== ywhabb – 14-3-3 protein beta/alpha-B, Danio rerio ==

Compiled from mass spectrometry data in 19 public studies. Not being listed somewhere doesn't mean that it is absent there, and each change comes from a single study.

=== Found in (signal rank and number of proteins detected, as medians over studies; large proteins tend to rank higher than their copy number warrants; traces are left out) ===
- endothelial cells  #67 of 2000 (1 study)
- heart atrium  #51 of 830 (1 study)
- retina  #95 of 1300 (1 study)
- larval trunk  #200 of 5700 (1 study)
- testis  #120 of 1100 (1 study)
- sperm  #260 of 4700 (1 study)
- PAC2 cells  #310 of 6400 (1 study)
- telencephalon  #100 of 700 (1 study)
- atrium  #310 of 5300 (1 study)
- tectum and habenula  #130 of 720 (1 study)
- medulla oblongata  #120 of 580 (1 study)
- ventricle  #350 of 5000 (1 study)
- embryo  #360 of 4100 (2 studies, 320 to 390)
- liver  #340 of 3000 (2 studies, 340 to 350)
- eye  #280 of 1700 (2 studies, 220 to 340)
- larva  #370 of 1300 (3 studies, 230 to 460)
- heart  #380 of 1200 (1 study)

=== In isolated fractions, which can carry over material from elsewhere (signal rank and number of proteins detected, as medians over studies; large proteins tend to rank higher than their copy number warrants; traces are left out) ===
- lens, cortex  #270 of 1600 (1 study)
- lens, nucleus  #380 of 1500 (1 study)